## Proteins in saliva secreted into artificial diet by the pea aphid clone PS01

Aphid saliva delivers proteins into host plants, and some of these act as effectors that shape whether the plant mounts a successful defence. Saliva from pea aphid (Acyrthosiphon pisum) clone PS01 was gathered by allowing aphids to feed for a day on a chemically defined diet through Parafilm and concentrating the proteins released into it. PS01 is a biotype adapted to pea (Pisum sativum) and is avirulent on Medicago truncatula plants carrying the RAP1 resistance locus.

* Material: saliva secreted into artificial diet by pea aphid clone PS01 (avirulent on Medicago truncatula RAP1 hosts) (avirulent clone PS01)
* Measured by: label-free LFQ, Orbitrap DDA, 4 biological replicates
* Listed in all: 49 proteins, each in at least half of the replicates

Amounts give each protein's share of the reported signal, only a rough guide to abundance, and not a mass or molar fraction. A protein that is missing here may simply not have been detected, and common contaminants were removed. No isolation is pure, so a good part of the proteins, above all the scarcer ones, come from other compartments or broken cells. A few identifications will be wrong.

| rank | gene or accession | description | share (%) | seen in |
| --- | --- | --- | --- | --- |
| 1 | ACPISUM_023448-T1 | aminopeptidase N isoform X1 | 23 | 4/4 |
| 2 | ACPISUM_008664-T1 | uncharacterized protein LOC100570454 | 14 | 4/4 |
| 3 | ACPISUM_029674-T1 | aminopeptidase N | 14 | 4/4 |
| 4 | ACPISUM_008374-T1 | angiotensin-converting enzyme | 7.2 | 4/4 |
| 5 | ACPISUM_021997-T1 | regucalcin-like isoform X1 | 6.3 | 4/4 |
| 6 | ACPISUM_028967-T1 | aminopeptidase N | 4.5 | 4/4 |
| 7 | ACPISUM_006298-T1 | aminopeptidase N isoform X1 | 4.3 | 4/4 |
| 8 | ACPISUM_017457-T1 | trehalase-like isoform X1 | 4.2 | 4/4 |
| 9 | ACPISUM_021545-T1 | aminopeptidase N | 2.6 | 4/4 |
| 10 | ACPISUM_010796-T1 | aminopeptidase N | 2.5 | 4/4 |
| 11 | ACPISUM_011441-T1 | glucose dehydrogenase | 2.2 | 4/4 |
| 12 | ACPISUM_003737-T1 | aminopeptidase N | 1.8 | 4/4 |
| 13 | ACPISUM_012062-T1 | aminopeptidase N-like | 1.7 | 4/4 |
| 14 | ACPISUM_020816-T1 | peroxidase-like isoform X1 | 1.4 | 4/4 |
| 15 | ACPISUM_029311-T1 | uncharacterized protein LOC100570454 | 1.3 | 4/4 |
| 16 | ACPISUM_018506-T1 | aminopeptidase N | 0.96 | 4/4 |
| 17 | ACPISUM_012348-T1 | uncharacterized protein LOC100158692 | 0.93 | 4/4 |
| 18 | ACPISUM_019736-T1 | uncharacterized protein LOC100574284 isoform X1 | 0.84 | 4/4 |
| 19 | ACPISUM_002219-T1 | aminopeptidase N isoform X1 | 0.84 | 4/4 |
| 20 | ACPISUM_018507-T1 | aminopeptidase N isoform X1 | 0.74 | 4/4 |
| 21 | ACPISUM_020227-T1 | uncharacterized protein LOC103310334 | 0.66 | 4/4 |
| 22 | ACPISUM_024301-T1 | angiotensin-converting enzyme-like | 0.47 | 4/4 |
| 23 | ACPISUM_005699-T1 | aminopeptidase N isoform X1 | 0.43 | 4/4 |
| 24 | ACPISUM_019937-T1 | aminopeptidase N | 0.4 | 4/4 |
| 25 | ACPISUM_020227-T2 | uncharacterized protein LOC100569633 | 0.31 | 4/4 |
| 26 | ACPISUM_015177-T1 | apolipophorins | 0.31 | 4/4 |
| 27 | ACPISUM_012723-T1 | glucose dehydrogenase | 0.3 | 4/4 |
| 28 | ACPISUM_025240-T1 | aminopeptidase N | 0.28 | 4/4 |
| 29 | ACPISUM_000420-T1 | uncharacterized protein LOC100167427 precursor | 0.28 | 3/4 |
| 30 | ACPISUM_007394-T1 | uncharacterized protein LOC100572241 | 0.27 | 4/4 |
| 31 | ACPISUM_019857-T1 | peroxidase-like | 0.24 | 4/4 |
| 32 | ACPISUM_000421-T1 | Mp1-like effector | 0.22 | 4/4 |
| 33 | ACPISUM_010782-T1 | putative sheath protein | 0.21 | 4/4 |
| 34 | ACPISUM_026119-T1 | aminopeptidase N-like | 0.18 | 4/4 |
| 35 | ACPISUM_011754-T1 |  | 0.1 | 4/4 |
| 36 | ACPISUM_015393-T1 | developmentally-regulated protein kinase 1 | 0.093 | 3/4 |
| 37 | ACPISUM_015283-T1 | uncharacterized protein LOC100163848 | 0.057 | 4/4 |
| 38 | ACYPI53036 |  | 0.056 | 4/4 |
| 39 | ACPISUM_017262-T1 | uncharacterized protein LOC100160301 precursor | 0.056 | 3/4 |
| 40 | ACPISUM_026451-T1 | peroxidase-like isoform X1 | 0.051 | 4/4 |
| 41 | ACPISUM_024303-T1 | angiotensin-converting enzyme | 0.046 | 4/4 |
| 42 | ACPISUM_019854-T1 | peroxidase-like | 0.023 | 2/4 |
| 43 | ACPISUM_000246-T1 | aminopeptidase N isoform X1 | 0.019 | 4/4 |
| 44 | ACPISUM_019168-T1 | glutathione S-transferase 1-1-like | 0.019 | 4/4 |
| 45 | ACPISUM_000319-T1 |  | 0.012 | 3/4 |
| 46 | ACPISUM_020815-T1 | peroxidase-like isoform X1 | 0.011 | 4/4 |
| 47 | ACPISUM_021475-T1 | beta-glucuronidase isoform X1 | 0.01 | 4/4 |
| 48 | ACPISUM_013697-T1 | thioredoxin-2 | 0.0057 | 2/4 |
| 49 | ACPISUM_006311-T1 | hypothetical protein | 0.0038 | 2/4 |

Aminopeptidase N proteins make up much of the top of the list, alongside an angiotensin-converting enzyme, an uncharacterized protein and a regucalcin-like protein. Peroxidases, glucose dehydrogenase, a putative sheath protein and a homologue of the Myzus persicae salivary effector Mp1 are also detected. Values are each protein's share of the total protein intensity in the sample, not absolute amounts. Because saliva was collected into artificial diet, proteins secreted only during feeding on a plant may be missing.